Late embryogenesis abundant protein (LEA) family protein (At3g17520), Arabidopsis thaliana

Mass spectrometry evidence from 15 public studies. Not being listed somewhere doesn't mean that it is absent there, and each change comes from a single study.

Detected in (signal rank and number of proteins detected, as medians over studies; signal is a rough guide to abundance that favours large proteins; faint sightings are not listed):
* dry seed — no. 19 of 2800 (1 study)
* seed — no. 33 of 1400 (3 studies, 21 to 180)
* seedling — no. 1400 of 5000 (5 studies, 23 to 2300)

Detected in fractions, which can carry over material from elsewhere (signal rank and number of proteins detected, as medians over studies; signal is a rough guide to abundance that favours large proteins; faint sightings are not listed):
* germinating seed, heat-stable proteome — no. 10 of 490 (1 study)
* seedling, heat-stable proteome — no. 19 of 650 (1 study)
* seed, heat-stable proteome — no. 13 of 250 (1 study)
* seed, polysomes — no. 82 of 5300 (1 study)
* seed, monosomes — no. 93 of 6300 (1 study)
* hypocotyl, membranes — no. 200 of 910 (1 study)
* hypocotyl, cytosol — no. 550 of 2900 (1 study)

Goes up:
* gnat7 knockout vs wild type, in rosette leaves of 7-week-old Arabidopsis thaliana Col-0 plants grown in short days: 3.4x (n=4)
* 300 mM mannitol vs control, 24 h, in roots of Arabidopsis thaliana Col-0 seedlings: 6.5x (n=4)
* Cvi-0 vs Col-0, imbibed seeds, monosomal fraction, in seeds of Arabidopsis thaliana accession Cvi-0 vs seeds of Arabidopsis thaliana accession Col-0: 5.9x (n=3)
* Cvi-0 vs Col-0, imbibed seeds, polysomal fraction, in seeds of Arabidopsis thaliana accession Cvi-0 vs seeds of Arabidopsis thaliana accession Col-0: 2.3x (n=3)
* carbon starvation vs control with carbon, in atg8 nine-gene mutant, in Arabidopsis thaliana plants: 3.9x (n=4)

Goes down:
* YFP-AFP2 overexpression vs dwa1 dwa2 double mutant, both in dwa1 dwa2 background, in dry seeds of Arabidopsis thaliana: 2x (n=3)
* 26 h vs 6 h after imbibition, in seeds of Arabidopsis thaliana Col-0: 1.6x (n=3)
* 48 h vs 26 h after imbibition, in seeds of Arabidopsis thaliana Col-0: 2.3x (n=3)
* 72 h vs 48 h after imbibition, in seeds of Arabidopsis thaliana Col-0: 2.1x (n=3)
* 24 h white light vs 0 h (etiolated), in whole seedlings of Arabidopsis thaliana Col-0 grown 3 days in the dark: 1.7x (n=3)
* 48 h white light vs 0 h (etiolated), in whole seedlings of Arabidopsis thaliana Col-0 grown 3 days in the dark: 4x (n=3)
* 72 h white light vs 0 h (etiolated), in whole seedlings of Arabidopsis thaliana Col-0 grown 3 days in the dark: 4x (n=3)
* 96 h white light vs 0 h (etiolated), in whole seedlings of Arabidopsis thaliana Col-0 grown 3 days in the dark: 5.1x (n=3)
* bpg2-2 mutant vs wild type, in 3-day-old Arabidopsis thaliana seedlings: 2x (n=3)
* heterozygous uS10c deletion vs wild type, in 3-day-old Arabidopsis thaliana seedlings: 2.9x (n=3)
* bpg2 mutant with heterozygous uS10c deletion vs wild type, in 3-day-old Arabidopsis thaliana seedlings: 2.1x (n=3)